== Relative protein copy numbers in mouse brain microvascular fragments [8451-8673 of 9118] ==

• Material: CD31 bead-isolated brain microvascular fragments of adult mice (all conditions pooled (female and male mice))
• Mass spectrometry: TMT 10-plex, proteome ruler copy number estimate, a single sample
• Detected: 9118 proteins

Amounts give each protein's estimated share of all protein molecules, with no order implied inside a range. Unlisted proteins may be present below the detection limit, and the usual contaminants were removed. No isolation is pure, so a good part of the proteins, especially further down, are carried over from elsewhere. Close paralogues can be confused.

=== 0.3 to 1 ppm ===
• 9330159F19Rik (RIKEN cDNA 9330159F19 gene)
• Aasdh (Beta-alanine-activating enzyme)
• Abca5 (Cholesterol transporter ABCA5)
• Abcb1b (ATP-dependent translocase ABCB1)
• Abl2 (v-abl Abelson murine leukemia viral oncogene 2 (arg, Abelson-related gene))
• Adar (Double-stranded RNA-specific adenosine deaminase)
• Adgrb1 (Adhesion G protein-coupled receptor B1)
• Agtpbp1 (Cytosolic carboxypeptidase 1)
• Ahdc1 (Transcription factor Gibbin)
• Ahi1 (Abelson helper integration site 1)
• Akna (Microtubule organization protein AKNA)
• Alkbh8 (tRNA (carboxymethyluridine(34)-5-O)-methyltransferase ALKBH8)
• Ankrd13d (Ankyrin repeat domain-containing protein 13D)
• Aox3 (Aldehyde oxidase 3)
• Arg1 (Arginase-1)
• Arhgap17 (Rho GTPase activating protein 17)
• Arhgef12 (Rho guanine nucleotide exchange factor (GEF) 12)
• Arhgef26 (Rho guanine nucleotide exchange factor (GEF) 26)
• Arid3a (AT rich interactive domain 3A (BRIGHT-like))
• Arid5b (AT-rich interactive domain-containing protein 5B)
• Art3 (Ecto-ADP-ribosyltransferase 3)
• Atg2a (Autophagy-related protein 2 homolog A)
• Atg2b (Autophagy-related protein 2 homolog B)
• Atp13a2 (ATPase type 13A2)
• Atp2b3 (ATPase, Ca++ transporting, plasma membrane 3)
• Atp6v0a1 (V-type proton ATPase 116 kDa subunit a 1)
• Atp7a (ATPase, Cu++ transporting, alpha polypeptide)
• Atp8a1 (Phospholipid-transporting ATPase IA)
• Atr (ataxia telangiectasia and Rad3 related)
• AW554918 (expressed sequence AW554918)
• Baiap3 (BAI1-associated protein 3)
• Bcorl1 (BCL6 co-repressor-like 1)
• Bend3 (BEN domain containing 3)
• Bend5 (BEN domain-containing protein 5)
• Brsk1 (Serine/threonine-protein kinase BRSK1)
• Btbd2 (BTB (POZ) domain containing 2)
• C1qtnf1 (Complement C1q tumor necrosis factor-related protein 1)
• Cacna1e (calcium channel, voltage-dependent, R type, alpha 1E subunit)
• Cacnb2 (calcium channel, voltage-dependent, beta 2 subunit)
• Cadps2 (Calcium-dependent secretion activator 2)
• Card6 (caspase recruitment domain family, member 6)
• Cbfa2t3 (Protein CBFA2T3)
• Cc2d2a (coiled-coil and C2 domain containing 2A)
• Ccdc82 (coiled-coil domain containing 82)
• Ccnt2 (Cyclin-T2)
• Cdc14a (Dual specificity protein phosphatase CDC14A)
• Cep290 (Centrosomal protein of 290 kDa)
• Cfap97 (Cilia- and flagella-associated protein 97)
• Chd8 (chromodomain helicase DNA binding protein 8)
• Chil3 (Chitinase-like protein 3)
• Chn1 (N-chimaerin)
• Clasp1 (CLIP associating protein 1)
• Clstn1 (Calsyntenin-1)
• Cnnm4 (Metal transporter CNNM4)
• Col18a1 (Collagen alpha-1(XVIII) chain)
• Col6a6 (Collagen alpha-6(VI) chain)
• Cp (ceruloplasmin)
• Csgalnact1 (Chondroitin sulfate N-acetylgalactosaminyltransferase 1)
• Ddx60 (DExD/H box helicase 60)
• Dennd2d (DENN domain-containing protein 2D)
• Dmpk (Myotonin-protein kinase)
• Dmxl2 (Dmx-like 2)
• Dnm1l (Dynamin-1-like protein)
• Dnm2 (dynamin 2)
• Drosha (Ribonuclease 3)
• Dvl1 (Segment polarity protein dishevelled homolog DVL-1)
• Eef2kmt (Protein-lysine N-methyltransferase EEF2KMT)
• Ei24 (Etoposide-induced protein 2.4)
• Emsy (EMSY, BRCA2-interacting transcriptional repressor)
• Epc2 (Enhancer of polycomb homolog 2)
• Ern1 (Serine/threonine-protein kinase/endoribonuclease IRE1)
• Fam193b (Protein FAM193B)
• Fbln1 (Fibulin-1)
• Fem1c (Protein fem-1 homolog C)
• Fez1 (Fasciculation and elongation protein zeta-1)
• Fgd1 (FYVE, RhoGEF and PH domain containing 1)
• Fgfr3 (fibroblast growth factor receptor 3)
• Fmn2 (Formin-2)
• Fpgt (Fucose-1-phosphate guanylyltransferase)
• Frem2 (FRAS1-related extracellular matrix protein 2)
• Frs2 (Fibroblast growth factor receptor substrate 2)
• Fut10 (GDP-fucose protein O-fucosyltransferase 3)
• Galnt15 (polypeptide N-acetylgalactosaminyltransferase 15)
• Ggnbp2 (gametogenetin binding protein 2)
• Gm28042 (predicted gene, 28042)
• Gm28043 (predicted gene, 28043)
• Gm28778 (predicted gene 28778)
• Gmcl1 (Germ cell-less protein-like 1)
• Gopc (golgi associated PDZ and coiled-coil motif containing)
• Grip1 (Glutamate receptor-interacting protein 1)
• H3f4 (H3.4 histone, cluster member)
• Haghl (Hydroxyacylglutathione hydrolase-like protein)
• Hapln4 (Hyaluronan and proteoglycan link protein 4)
• Herc6 (E3 ISG15--protein ligase Herc6)
• Hipk3 (Homeodomain-interacting protein kinase 3)
• Hmgcr (3-hydroxy-3-methylglutaryl-Coenzyme A reductase)
• Hps1 (HPS1, biogenesis of lysosomal organelles complex 3 subunit 1)
• Hspa1l (Heat shock 70 kDa protein 1-like)
• Ift70a1 (Intraflagellar transport protein 70A1)
• Ift70b (Intraflagellar transport protein 70B)
• Inhca (inhibitor of carbonic anhydrase)
• Irs2 (Insulin receptor substrate 2)
• Itih4 (inter alpha-trypsin inhibitor, heavy chain 4)
• Itpka (Inositol-trisphosphate 3-kinase A)
• Kcnip2 (Kv channel-interacting protein 2)
• Kcnj4 (potassium inwardly-rectifying channel, subfamily J, member 4)
• Kctd18 (potassium channel tetramerisation domain containing 18)
• Kif7 (kinesin family member 7)
• Klhdc7a (Kelch domain-containing protein 7A)
• Klhl23 (Kelch-like protein 23)
• Klkb1 (Plasma kallikrein)
• Kmt5b (Histone-lysine N-methyltransferase KMT5B)
• Knop1 (Lysine-rich nucleolar protein 1)
• L3mbtl2 (Lethal(3)malignant brain tumor-like protein 2)
• L3mbtl3 (Lethal(3)malignant brain tumor-like protein 3)
• Larp1b (La ribonucleoprotein 1B)
• Lmbr1 (limb region 1)
• Lrp4 (Low-density lipoprotein receptor-related protein 4)
• Lrrc32 (Transforming growth factor beta activator LRRC32)
• Lrrc4c (Leucine-rich repeat-containing protein 4C)
• Lrrk1 (Leucine-rich repeat serine/threonine-protein kinase 1)
• Lrrn1 (Leucine-rich repeat neuronal protein 1)
• Lsm14b (LSM family member 14B)
• Luzp2 (Leucine zipper protein 2)
• Lysmd1 (LysM and putative peptidoglycan-binding domain-containing protein 1)
• Mapk9 (Mitogen-activated protein kinase 9)
• Mapt (Microtubule-associated protein tau)
• Med13l (mediator complex subunit 13-like)
• Mgat5 (Alpha-1,6-mannosylglycoprotein 6-beta-N-acetylglucosaminyltransferase A)
• Mppe1 (Metallophosphoesterase 1)
• Mtcl1 (Microtubule cross-linking factor 1)
• Mtg2 (mitochondrial ribosome associated GTPase 2)
• Mus81 (MUS81 structure-specific endonuclease subunit)
• Nat8f4 (N-acetyltransferase 8 (GCN5-related) family member 4)
• Ncln (BOS complex subunit NCLN)
• Ncoa4 (Nuclear receptor coactivator 4)
• Necab2 (N-terminal EF-hand calcium-binding protein 2)
• Nell2 (NEL-like 2)
• Nfasc (neurofascin)
• Nfatc4 (Nuclear factor of activated T-cells, cytoplasmic 4)
• Nfix (nuclear factor I/X)
• Nuak1 (NUAK family SNF1-like kinase 1)
• Nwd1 (NACHT and WD repeat domain containing 1)
• Nwd2 (NACHT and WD repeat domain-containing protein 2)
• Osbpl5 (Oxysterol-binding protein-related protein 5)
• Pank3 (Pantothenate kinase 3)
• Paqr7 (Membrane progestin receptor alpha)
• Pcdh18 (protocadherin 18)
• Pcdhga5 (protocadherin gamma subfamily A, 5)
• Pced1b (PC-esterase domain-containing protein 1B)
• Pcnx (pecanex homolog)
• Phf20 (PHD finger protein 20)
• Pi4k2b (Phosphatidylinositol 4-kinase type 2-beta)
• Pik3c2b (phosphatidylinositol-4-phosphate 3-kinase catalytic subunit type 2 beta)
• Pja1 (E3 ubiquitin-protein ligase Praja-1)
• Poll (DNA polymerase lambda)
• Ppcdc (Phosphopantothenoylcysteine decarboxylase)
• Ppm1b (Protein phosphatase 1B)
• Prim1 (DNA primase small subunit)
• Prlr (Prolactin receptor)
• Ptk2 (Focal adhesion kinase 1)
• Ptk2 (PTK2 protein tyrosine kinase 2)
• Ptprs (Receptor-type tyrosine-protein phosphatase S)
• Rbm12b1 (RNA-binding protein 12B-A)
• Reps2 (RalBP1-associated Eps domain-containing protein 2)
• Rhobtb3 (Rho-related BTB domain-containing protein 3)
• Rhot1 (Mitochondrial Rho GTPase 1)
• Rimbp2 (RIMS binding protein 2)
• Riok2 (Serine/threonine-protein kinase RIO2)
• Rlf (rearranged L-myc fusion sequence)
• Rora (Nuclear receptor ROR-alpha)
• Rps6ka1 (Ribosomal protein S6 kinase alpha-1)
• Rtn4rl2 (Reticulon-4 receptor-like 2)
• Rufy3 (Protein RUFY3)
• Ryr2 (Ryanodine receptor 2)
• Sbno2 (strawberry notch 2)
• Scn1a (Sodium channel protein type 1 subunit alpha)
• Sdk2 (Protein sidekick-2)
• Sema4a (sema domain, immunoglobulin domain (Ig), transmembrane domain (TM) and short cytoplasmic domain, (semaphorin) 4A)
• Sema6d (Semaphorin-6D)
• Serpina3m (Serine protease inhibitor A3M)
• Serpina6 (Corticosteroid-binding globulin)
• Sesn3 (Sestrin-3)
• Sh3kbp1 (SH3 domain-containing kinase-binding protein 1)
• Slc24a4 (solute carrier family 24 (sodium/potassium/calcium exchanger), member 4)
• Slc8a3 (Sodium/calcium exchanger 3)
• Srf (Serum response factor)
• Ssx2ip (synovial sarcoma, X 2 interacting protein)
• Strip2 (Striatin-interacting proteins 2)
• Stxbp4 (Syntaxin-binding protein 4)
• Sytl2 (Synaptotagmin-like protein 2)
• Tbc1d32 (Protein broad-minded)
• Tcf3 (transcription factor 3)
• Tent5a (terminal nucleotidyltransferase 5A)
• Tep1 (Telomerase protein component 1)
• Thra (thyroid hormone receptor alpha)
• Thsd7a (thrombospondin, type I, domain containing 7A)
• Tmc7 (Transmembrane channel-like protein 7)
• Tnik (TRAF2 and NCK interacting kinase)
• Tnrc6c (trinucleotide repeat containing 6C)
• Trmt44 (Probable tRNA (uracil-O(2)-)-methyltransferase)
• Trpc4 (Short transient receptor potential channel 4)
• Tsc22d1 (TSC22 domain family, member 1)
• Tspyl1 (Testis-specific Y-encoded-like protein 1)
• Tsr3 (18S rRNA aminocarboxypropyltransferase)
• Ttc21a (Tetratricopeptide repeat protein 21A)
• Tti1 (TELO2-interacting protein 1 homolog)
• Tubgcp6 (tubulin, gamma complex associated protein 6)
• Ugt8 (2-hydroxyacylsphingosine 1-beta-galactosyltransferase)
• Ulk2 (Serine/threonine-protein kinase ULK2)
• Usp30 (Ubiquitin carboxyl-terminal hydrolase 30)
• Zbtb16 (zinc finger and BTB domain containing 16)
• Zbtb4 (Zinc finger and BTB domain-containing protein 4)
• Zfp11 (Zinc finger protein 11)
• Zfp219 (zinc finger protein 219)
• Zfp865 (zinc finger protein 865)
• Zfpm1 (Zinc finger protein ZFPM1)
• Zmym5 (Zinc finger MYM-type protein 5)
• Znf277 (Zinc finger protein 277)
• Znf467 (Zinc finger protein 467)
• Znf639 (Zinc finger protein 639)
• Zscan21 (Zinc finger and SCAN domain-containing protein 21)
• Zzz3 (zinc finger, ZZ domain containing 3)